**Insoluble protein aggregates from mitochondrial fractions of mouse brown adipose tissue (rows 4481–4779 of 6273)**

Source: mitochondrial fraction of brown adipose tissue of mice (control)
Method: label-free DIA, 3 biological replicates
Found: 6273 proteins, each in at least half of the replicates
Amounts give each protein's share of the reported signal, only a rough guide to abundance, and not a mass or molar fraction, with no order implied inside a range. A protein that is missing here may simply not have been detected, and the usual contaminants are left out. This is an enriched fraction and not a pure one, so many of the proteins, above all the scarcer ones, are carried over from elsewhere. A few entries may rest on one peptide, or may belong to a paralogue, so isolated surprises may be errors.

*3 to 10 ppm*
Abca6 (ATP-binding cassette sub-family A member 6): annotated in: Golgi; Abi2 (Abl interactor 2): annotated in: cell projection and lamellipodium; Acbd4 (Acyl-Coenzyme A-binding domain-containing 4); Actn3 (Alpha-actinin-3); Adcy5 (Adenylate cyclase type 5): annotated in: cell membrane and cell projection; Aftph (Aftiphilin): annotated in: cytoplasm and perinuclear region; Agfg2 (Arf-GAP domain and FG repeat-containing protein 2); Agpat5 (1-acyl-sn-glycerol-3-phosphate acyltransferase epsilon): annotated in: endoplasmic reticulum and nucleus; Akap7 (A-kinase anchor protein 7 isoform gamma): annotated in: nucleus and cytoplasm; Alkbh5 (RNA demethylase ALKBH5): annotated in: nucleus; Alkbh7 (Alpha-ketoglutarate-dependent dioxygenase alkB homolog 7, mitochondrial): annotated in: mitochondrion; Alox15 (Polyunsaturated fatty acid lipoxygenase ALOX15): annotated in: cytoplasm and cytosol; Alox5 (Polyunsaturated fatty acid 5-lipoxygenase): annotated in: cytoplasm and nucleus; Anapc1 (Anaphase-promoting complex subunit 1); Angptl4 (Angiopoietin-related protein 4): annotated in: secreted and extracellular space; Antkmt (Adenine nucleotide translocase lysine N-methyltransferase): annotated in: mitochondrion; Ap1s2 (AP complex subunit sigma); Ap3m2 (AP-3 complex subunit mu-2): annotated in: Golgi and cytoplasmic vesicle membrane; Apod (Apolipoprotein D): annotated in: secreted; Arhgef11 (Rho guanine nucleotide exchange factor (GEF) 11); Arl6ip4 (ADP-ribosylation factor-like protein 6-interacting protein 4): annotated in: nucleus and nucleolus; Armc8 (Armadillo repeat-containing protein 8): annotated in: nucleus and cytoplasm; Ascc3 (Activating signal cointegrator 1 complex subunit 3): annotated in: nucleus and cytoplasm; Atf6 (Cyclic AMP-dependent transcription factor ATF-6 alpha): annotated in: endoplasmic reticulum and Golgi; Avil (Advillin): annotated in: cytoplasm and cytoskeleton.
B3galt6 (Beta-1,3-galactosyltransferase 6): annotated in: Golgi; B4gat1 (Beta-1,4-glucuronyltransferase 1): annotated in: Golgi; Baiap2 (BAR/IMD domain-containing adapter protein 2): annotated in: cytoplasm and membrane; BC004004 (Bombesin receptor-activated protein C6orf89 homolog): annotated in: Golgi and cytoplasm; Bccip (BRCA2 and CDKN1A-interacting protein): annotated in: nucleus and cytoplasm; Bloc1s2 (Biogenesis of lysosome-related organelles complex 1 subunit 2): annotated in: cytoplasm and cytoskeleton; Bltp2 (Bridge-like lipid transfer protein family member 2): annotated in: cell membrane and endoplasmic reticulum; Borcs7 (BLOC-1-related complex subunit 7): annotated in: lysosome; Brox (BRO1 domain-containing protein BROX): annotated in: nucleus; Btc (Probetacellulin): annotated in: secreted and extracellular space; Bysl (Bystin): annotated in: cytoplasm and nucleus; C5 (Complement C5): annotated in: secreted and target cell membrane; C5ar1 (C5a anaphylatoxin chemotactic receptor 1): annotated in: cell membrane and cytoplasmic vesicle; Cadm4 (Cell adhesion molecule 4): annotated in: membrane; Calcrl (Calcitonin gene-related peptide type 1 receptor): annotated in: cell membrane; Card11 (Caspase recruitment domain-containing protein 11): annotated in: cytoplasm and membrane raft; Card6 (Caspase recruitment domain family, member 6); Ccar1 (Cell division cycle and apoptosis regulator protein 1): annotated in: cytoplasm and perinuclear region; Ccar2 (Cell cycle and apoptosis regulator protein 2): annotated in: nucleus and cytoplasm; Cd59b (CD59B glycoprotein): annotated in: cell membrane and secreted; Cdk4 (Cyclin-dependent kinase 4): annotated in: cytoplasm and nucleus; Cep131 (Centrosomal protein of 131 kDa): annotated in: cytoplasm and cytoskeleton; Chordc1 (Cysteine and histidine-rich domain-containing protein 1); Clcn6 (H(+)/Cl(-) exchange transporter 6): annotated in: late endosome membrane; Clmn (Calmin): annotated in: membrane and cytoplasm.
Cmtr1 (Cap-specific mRNA (nucleoside-2'-O-)-methyltransferase 1): annotated in: nucleus; Cntnap1 (Contactin-associated protein 1): annotated in: membrane and cell junction; Commd8 (COMM domain-containing protein 8): annotated in: cytoplasm and nucleus; Cpeb2 (Cytoplasmic polyadenylation element-binding protein 2); Crtap (Cartilage-associated protein): annotated in: secreted and extracellular space; Csrp3 (Cysteine and glycine-rich protein 3): annotated in: nucleus and cytoplasm; Cwf19l1 (CWF19-like protein 1); Daglb (Diacylglycerol lipase-beta): annotated in: cell membrane; Ddx18 (ATP-dependent RNA helicase DDX18): annotated in: nucleus and nucleolus; Dennd4a (DENN/MADD domain-containing 4A); Dgkz (Diacylglycerol kinase zeta): annotated in: nucleus and cytoplasm; Dkc1 (H/ACA ribonucleoprotein complex subunit DKC1): annotated in: nucleus and nucleolus; Dmxl2 (DmX-like protein 2): annotated in: cytoplasmic vesicle and secretory vesicle; Dnajc10 (DnaJ homolog subfamily C member 10): annotated in: endoplasmic reticulum; Dnajc5 (DnaJ homolog subfamily C member 5): annotated in: cytoplasm and cytosol; Dnase2 (Deoxyribonuclease-2-alpha): annotated in: lysosome; Dolk (Dolichol kinase): annotated in: endoplasmic reticulum; Dpm3 (Dolichol-phosphate mannosyltransferase subunit 3): annotated in: endoplasmic reticulum; Dpp4 (Dipeptidyl peptidase 4): annotated in: secreted and cell membrane; Dpt (Dermatopontin): annotated in: secreted and extracellular space; Drap1 (Dr1-associated corepressor): annotated in: nucleus; Dst (Dystonin); Efemp1 (EGF-containing fibulin-like extracellular matrix protein 1): annotated in: secreted and extracellular space; Eif1a (Eukaryotic translation initiation factor 1A): annotated in: cytoplasm; Eif1ax (Eukaryotic translation initiation factor 1A, X-chromosomal): annotated in: cytoplasm.
Eif2ak3 (Eukaryotic translation initiation factor 2-alpha kinase 3): annotated in: endoplasmic reticulum; Epb41l3 (Band 4.1-like protein 3): annotated in: cytoplasm and cytoskeleton; Ephb4 (Ephrin type-B receptor 4): annotated in: cell membrane; Ergic3 (Endoplasmic reticulum-Golgi intermediate compartment protein 3): annotated in: endoplasmic reticulum and Golgi; Ermap (Erythroid membrane-associated protein): annotated in: cell membrane and cytoplasm; Exosc10 (Exosome complex component 10): annotated in: cytoplasm and nucleus; Exosc3 (Exosome complex component RRP40): annotated in: cytoplasm and nucleus; Ext1 (Exostosin-1): annotated in: Golgi and endoplasmic reticulum; Faf1 (FAS-associated factor 1): annotated in: nucleus; Fam136a (Protein FAM136A); Fam185a (Protein FAM185A); Fam8a1 (Family with sequence similarity 8, member A1); Far1 (Fatty acyl-CoA reductase 1): annotated in: peroxisome; Fastkd1 (FAST kinase domain-containing protein 1, mitochondrial): annotated in: mitochondrion; Fbxo21 (F-box only protein 21); Fcrls (Fc receptor-like S, scavenger receptor); Fdps (Farnesyl pyrophosphate synthase): annotated in: cytoplasm; Fhl3 (Four and a half LIM domains protein 3): annotated in: nucleus and cytoplasm; Foxp1 (Forkhead box protein P1); Fut8 (Alpha-(1,6)-fucosyltransferase): annotated in: Golgi; Gamt (Guanidinoacetate N-methyltransferase): annotated in: cell projection and microvillus; Gbp7 (Guanylate-binding protein 7): annotated in: cytoplasmic vesicle membrane; Gdf10 (Growth/differentiation factor 10): annotated in: secreted; Ghdc (GH3 domain-containing protein): annotated in: endoplasmic reticulum and nucleus; Glt8d1 (Glycosyltransferase 8 domain-containing protein 1): annotated in: membrane.
Gm20521 (Predicted gene 20521); Gnpda2 (Glucosamine-6-phosphate deaminase 2): annotated in: cytoplasm; Golga3 (Golgin subfamily A member 3): annotated in: cytoplasm and Golgi; Gosr2 (Golgi SNAP receptor complex member 2): annotated in: Golgi and endoplasmic reticulum; Gp1ba (Platelet glycoprotein Ib alpha chain): annotated in: membrane; Gpc1 (Glypican-1): annotated in: cell membrane and endosome; Gpr108 (Protein GPR108): annotated in: Golgi; Gramd1a (Protein Aster-A): annotated in: endoplasmic reticulum and cell membrane; Grcc10 (Protein C10): annotated in: cytoplasm; Grk5 (G protein-coupled receptor kinase 5): annotated in: cytoplasm and nucleus; H2az1/H2az2 (Histone H2A.Z): annotated in: nucleus and chromosome; Habp4 (Intracellular hyaluronan-binding protein 4): annotated in: nucleus and cytoplasm; Heatr5a (HEAT repeat-containing protein 5A); Hectd1 (E3 ubiquitin-protein ligase HECTD1); Hectd4 (HECT domain E3 ubiquitin protein ligase 4); Hmcn2 (Hemicentin-2): annotated in: secreted and extracellular space; Hnrnpa0 (Heterogeneous nuclear ribonucleoprotein A0): annotated in: nucleus; Hps5 (BLOC-2 complex member HPS5): annotated in: cytoplasm and cytosol; Hsbp1 (Heat shock factor-binding protein 1): annotated in: nucleus; Htt (Huntingtin): annotated in: cytoplasm and nucleus; Icam2 (Intercellular adhesion molecule 2): annotated in: membrane and cell projection; Ifi30 (Gamma-interferon-inducible lysosomal thiol reductase): annotated in: secreted and lysosome; Ift172 (Intraflagellar transport protein 172 homolog): annotated in: cell projection and cilium; Igf2bp2 (Insulin-like growth factor 2 mRNA-binding protein 2): annotated in: nucleus and cytoplasm; Igkv5-39 (Immunoglobulin kappa variable 5-39).
Igsf8 (Immunoglobulin superfamily member 8): annotated in: cell membrane; Ikbkb (Inhibitor of nuclear factor kappa-B kinase subunit beta): annotated in: cytoplasm and nucleus; Ints5 (Integrator complex subunit 5): annotated in: nucleus and cytoplasm; Ipo7 (Importin-7): annotated in: cytoplasm and nucleus; Isyna1 (Inositol-3-phosphate synthase 1): annotated in: cytoplasm; Itga2b (Integrin alpha-IIb): annotated in: membrane; Itih1 (Inter-alpha-trypsin inhibitor heavy chain H1): annotated in: secreted; Itpkb (Kinase); Jak2 (Tyrosine-protein kinase JAK2): annotated in: endomembrane system and cytoplasm; Jam2 (Junctional adhesion molecule B): annotated in: cell membrane and cell junction; Kcnk3 (Potassium channel subfamily K member 3): annotated in: cell membrane; Kidins220 (Kinase D-interacting substrate 220); Kit (Mast/stem cell growth factor receptor Kit): annotated in: cell membrane and cytoplasm; Klc4 (Kinesin light chain 4): annotated in: cytoplasm and cytoskeleton; Klhl31 (Kelch-like protein 31); Ksr1 (Kinase suppressor of Ras 1): annotated in: cytoplasm and membrane; L3hypdh (Trans-L-3-hydroxyproline dehydratase); Lmod1 (Leiomodin-1): annotated in: cytoplasm and myofibril; Lrsam1 (E3 ubiquitin-protein ligase LRSAM1): annotated in: cytoplasm; Lyrm1 (LYR motif-containing protein 1); Lztr1 (Leucine-zipper-like transcriptional regulator 1): annotated in: endomembrane system and recycling endosome; Maged2 (MAGE family member D2); Map2 (Microtubule-associated protein 2): annotated in: cytoplasm and cytoskeleton; Map2k1 (Dual specificity mitogen-activated protein kinase kinase 1): annotated in: cytoplasm and cytoskeleton; Map2k4 (Dual specificity mitogen-activated protein kinase kinase 4): annotated in: cytoplasm and nucleus.
Map2k7 (Dual specificity mitogen-activated protein kinase kinase 7): annotated in: nucleus and cytoplasm; Mapk1 (Mitogen-activated protein kinase 1): annotated in: cytoplasm and cytoskeleton; Mapk12 (Mitogen-activated protein kinase 12): annotated in: cytoplasm and nucleus; Mapk9 (Mitogen-activated protein kinase 9): annotated in: cytoplasm and nucleus; Marveld1 (MARVEL domain-containing protein 1): annotated in: cell membrane and nucleus; Mcf2l (Guanine nucleotide exchange factor DBS): annotated in: cytoplasm and cell membrane; Mettl26 (Methyltransferase-like 26); Mfap5 (Microfibrillar-associated protein 5): annotated in: secreted and extracellular space; Mgme1 (Mitochondrial genome maintenance exonuclease 1): annotated in: mitochondrion; Mgrn1 (E3 ubiquitin-protein ligase MGRN1): annotated in: early endosome and cytoplasm; Mlf2 (Myeloid leukemia factor 2): annotated in: cytoplasm and nucleus; Mob2 (MOB kinase activator 2): annotated in: nucleus and cytoplasm; Mras (Ras-related protein M-Ras): annotated in: cell membrane; Mthfd2l (Bifunctional methylenetetrahydrofolate dehydrogenase/cyclohydrolase 2, mitochondrial): annotated in: mitochondrion; Mtrf1l (Peptide chain release factor 1-like, mitochondrial): annotated in: mitochondrion; Myl2 (Myosin regulatory light chain 2, ventricular/cardiac muscle isoform): annotated in: cytoplasm and myofibril; Myl9 (Myosin regulatory light polypeptide 9): annotated in: cytoplasm and cytoskeleton; Myo7a (Unconventional myosin-VIIa): annotated in: cytoplasm and cell cortex; Myom1 (Myomesin-1); Mzt1 (Mitotic-spindle organizing protein 1): annotated in: cytoplasm and cytoskeleton; Naa40 (N-alpha-acetyltransferase 40): annotated in: cytoplasm and nucleus; Naaa (N-acylethanolamine-hydrolyzing acid amidase): annotated in: lysosome and membrane; Ncf1 (Neutrophil cytosol factor 1): annotated in: cytoplasm and cytosol; Nck1 (SH2/SH3 adapter protein Nck1): annotated in: cytoplasm and endoplasmic reticulum; Ninj1 (Ninjurin-1): annotated in: cell membrane and synaptic cell membrane.
Npepl1 (Probable aminopeptidase NPEPL1); Npm1 (Nucleophosmin): annotated in: nucleus and nucleolus; Npr1 (Atrial natriuretic peptide receptor 1): annotated in: membrane; Npr2 (Atrial natriuretic peptide receptor 2): annotated in: cell membrane; Nrdc (Nardilysin): annotated in: mitochondrion and cell projection; Ntmt1 (N-terminal Xaa-Pro-Lys N-methyltransferase 1): annotated in: nucleus; Nudc (Nuclear migration protein nudC): annotated in: cytoplasm and cytoskeleton; Nudt16l1 (Tudor-interacting repair regulator protein): annotated in: nucleus; Nudt19 (Acyl-coenzyme A diphosphatase NUDT19): annotated in: peroxisome; Numa1 (Nuclear mitotic apparatus protein 1): annotated in: nucleus and nucleoplasm; Nus1 (Dehydrodolichyl diphosphate synthase complex subunit Nus1): annotated in: endoplasmic reticulum; Ogfod3 (2-oxoglutarate and iron-dependent oxygenase domain-containing protein 3): annotated in: membrane; Osbpl10 (Oxysterol-binding protein-related protein 10): annotated in: cytoplasm and cytoskeleton; Osgep (tRNA N6-adenosine threonylcarbamoyltransferase): annotated in: cytoplasm and nucleus; Otub1 (Ubiquitin thioesterase OTUB1): annotated in: cytoplasm; Oxld1 (Oxidoreductase-like domain-containing protein 1); P01657 (Ig kappa chain V-III region PC 2413); Pag1 (Phosphoprotein associated with glycosphingolipid-enriched microdomains 1): annotated in: cell membrane; Paip1 (Polyadenylate-binding protein-interacting protein 1): annotated in: cytoplasm; Pals1 (Protein PALS1): annotated in: Golgi and cell membrane; Parg (Poly(ADP-ribose) glycohydrolase): annotated in: nucleus; Pcdhgc3 (Protocadherin gamma C3); Pdcl (Phosducin-like protein): annotated in: cell projection and cilium; Pdss1 (All trans-polyprenyl-diphosphate synthase PDSS1): annotated in: mitochondrion; Pdzd7 (PDZ domain-containing protein 7): annotated in: cell projection and cilium.
Pfkfb3 (6-phosphofructo-2-kinase); Pfn1 (Profilin-1): annotated in: cytoplasm and cytoskeleton; Phka1 (Phosphorylase b kinase regulatory subunit alpha, skeletal muscle isoform): annotated in: cell membrane; Pkp1 (Plakophilin-1): annotated in: nucleus and cytoplasm; Plxdc2 (Plexin domain-containing protein 2): annotated in: membrane; Pmm2 (Phosphomannomutase 2): annotated in: cytoplasm; Ppm1m (Protein phosphatase 1M): annotated in: nucleus; Prelid2 (PRELI domain-containing protein 2); Prmt5 (Protein arginine N-methyltransferase 5): annotated in: cytoplasm and nucleus; Prp4k (Serine/threonine-protein kinase PRP4 homolog): annotated in: nucleus and chromosome; Psip1 (PC4 and SFRS1-interacting protein): annotated in: nucleus; Psmb5 (Proteasome subunit beta type-5): annotated in: cytoplasm and nucleus; Psmb9 (Proteasome subunit beta); Pspc1 (Paraspeckle component 1): annotated in: nucleus and nucleolus; Ptpn9 (Tyrosine-protein phosphatase non-receptor type 9): annotated in: cytoplasm; Pxk (PX domain-containing protein kinase-like protein): annotated in: cytoplasm and cell membrane; Rab3ip (Rab-3A-interacting protein): annotated in: cytoplasm and nucleus; Rad23a (UV excision repair protein RAD23 homolog A): annotated in: nucleus; Rap1gds1 (Rap1 GTPase-GDP dissociation stimulator 1); Rbm17 (Splicing factor 45): annotated in: nucleus; Rbm47 (RNA-binding protein 47): annotated in: nucleus and cytoplasm; Rcn1 (Reticulocalbin-1): annotated in: endoplasmic reticulum; Reep6 (Receptor expression-enhancing protein 6): annotated in: endoplasmic reticulum and cytoplasmic vesicle; Rgs19 (Regulator of G-protein signaling 19): annotated in: membrane; Rhoq (Rho-related GTP-binding protein RhoQ): annotated in: cytoplasm and cell membrane.
Rnf14 (E3 ubiquitin-protein ligase RNF14): annotated in: cytoplasm and nucleus; Rnf214 (RING finger protein 214); Rngtt (mRNA-capping enzyme): annotated in: nucleus; Rogdi (Protein rogdi homolog): annotated in: nucleus and presynapse; Rpap3 (RNA polymerase II-associated protein 3); Rpl22l1 (Ribosomal protein eL22-like 1); Rps6ka1 (Ribosomal protein S6 kinase alpha-1): annotated in: nucleus and cytoplasm; Rrm1 (Ribonucleoside-diphosphate reductase large subunit): annotated in: cytoplasm; Rwdd1 (RWD domain-containing protein 1); Sar1b (Small COPII coat GTPase SAR1B): annotated in: endoplasmic reticulum and Golgi; Sars1 (Serine--tRNA ligase, cytoplasmic): annotated in: cytoplasm and nucleus; Sav1 (Protein salvador homolog 1): annotated in: nucleus and cytoplasm; Saysd1 (SAYSvFN domain-containing protein 1): annotated in: endoplasmic reticulum and cytoplasmic vesicle membrane; Sec22a (Vesicle-trafficking protein SEC22a): annotated in: endoplasmic reticulum; Sel1l (Protein sel-1 homolog 1): annotated in: endoplasmic reticulum; Septin6 (Septin-6): annotated in: cytoplasm and cytoskeleton; Sgsh (Heparan N-sulfatase); Sipa1 (Signal-induced proliferation-associated protein 1); Slc25a28 (Mitoferrin-2): annotated in: mitochondrion; Slc2a1 (Solute carrier family 2, facilitated glucose transporter member 1): annotated in: cell membrane and photoreceptor inner segment; Slc2a3 (Solute carrier family 2, facilitated glucose transporter member 3): annotated in: cell membrane and perikaryon; Slc2a8 (Solute carrier family 2, facilitated glucose transporter member 8): annotated in: cell membrane and cytoplasmic vesicle membrane; Smndc1 (Survival of motor neuron-related-splicing factor 30): annotated in: nucleus and cajal body; Smpd2 (Sphingomyelin phosphodiesterase 2): annotated in: cell membrane; Snx10 (Sorting nexin-10): annotated in: cytoplasm and endosome membrane.
Sorbs2 (Sorbin and SH3 domain-containing protein 2): annotated in: cytoplasm and perinuclear region; Sord (Sorbitol dehydrogenase): annotated in: mitochondrion and cell projection; Sos2 (Son of sevenless homolog 2); Spryd4 (SPRY domain-containing protein 4); Sptlc1 (Serine palmitoyltransferase 1): annotated in: endoplasmic reticulum; Stat2 (Signal transducer and activator of transcription 2): annotated in: cytoplasm and nucleus; Stat5b (Signal transducer and activator of transcription 5B): annotated in: cytoplasm and nucleus; Stxbp2 (Syntaxin-binding protein 2); Stxbp5 (Syntaxin-binding protein 5): annotated in: cytoplasm and cell membrane; Taok2 (Serine/threonine-protein kinase TAO2): annotated in: cytoplasmic vesicle membrane and cytoplasm; Tcaf2 (TRPM8 channel-associated factor 2): annotated in: cell membrane; Tek (Angiopoietin-1 receptor): annotated in: cell membrane and cell junction; Thap11 (THAP domain-containing protein 11): annotated in: nucleus and cytoplasm; Thbd (Thrombomodulin): annotated in: membrane; Them4 (Acyl-coenzyme A thioesterase THEM4): annotated in: cell membrane and cell projection; Thumpd3 (tRNA (guanine(6)-N(2))-methyltransferase THUMP3): annotated in: cytoplasm; Thyn1 (Thymocyte nuclear protein 1): annotated in: nucleus; Tmem119 (Transmembrane protein 119): annotated in: cell membrane and cytoplasm; Tmem168 (Transmembrane protein 168): annotated in: nucleus; Tmub2 (Transmembrane and ubiquitin-like domain-containing protein 2): annotated in: membrane; Tnfaip8 (Tumor necrosis factor alpha-induced protein 8): annotated in: cytoplasm; Tpbgl (Trophoblast glycoprotein-like): annotated in: membrane; Trmt2b (tRNA (uracil-5-)-methyltransferase homolog B): annotated in: mitochondrion; Tsen34 (tRNA-splicing endonuclease subunit Sen34): annotated in: nucleus and nucleolus; Ttc1 (Tetratricopeptide repeat protein 1).
Ttc27 (Tetratricopeptide repeat protein 27); Twf2 (Twinfilin-2): annotated in: cytoplasm and cytoskeleton; Uaca (Uveal autoantigen with coiled-coil domains and ankyrin repeats): annotated in: nucleus and cytoplasm; Uap1l1 (UDP-N-acetylhexosamine pyrophosphorylase-like protein 1); Uba6 (Ubiquitin-like modifier-activating enzyme 6); Ube2j2 (Ubiquitin-conjugating enzyme E2 J2): annotated in: endoplasmic reticulum; Ube2q2 (Ubiquitin-conjugating enzyme E2 Q2): annotated in: cytoplasm; Ublcp1 (Ubiquitin-like domain-containing CTD phosphatase 1): annotated in: nucleus; Uchl5 (Ubiquitin carboxyl-terminal hydrolase isozyme L5): annotated in: cytoplasm and nucleus; Ulk3 (Serine/threonine-protein kinase ULK3): annotated in: cytoplasm; Vamp2 (Vesicle-associated membrane protein 2): annotated in: cytoplasmic vesicle and secretory vesicle; Vat1l (Synaptic vesicle membrane protein VAT-1 homolog-like); Vav3 (Guanine nucleotide exchange factor VAV3); Wdfy1 (WD repeat and FYVE domain-containing protein 1): annotated in: early endosome; Wdfy3 (WD repeat and FYVE domain-containing protein 3): annotated in: nucleus and cytoplasm; Xpot (Exportin-T): annotated in: nucleus and cytoplasm; Yif1b (Protein YIF1B): annotated in: endoplasmic reticulum and Golgi; Zcchc2 (Zinc finger CCHC domain-containing protein 2); Zfand1 (AN1-type zinc finger protein 1): annotated in: cytoplasm and stress granule; Zfp72 (Zinc finger protein 72); Zfyve1 (Zinc finger FYVE domain-containing protein 1): annotated in: Golgi and endoplasmic reticulum; Zmpste24 (CAAX prenyl protease 1 homolog): annotated in: endoplasmic reticulum and nucleus; Znf326 (DBIRD complex subunit ZNF326): annotated in: nucleus; Znfx1 (NFX1-type zinc finger-containing protein 1): annotated in: mitochondrion and cytoplasm.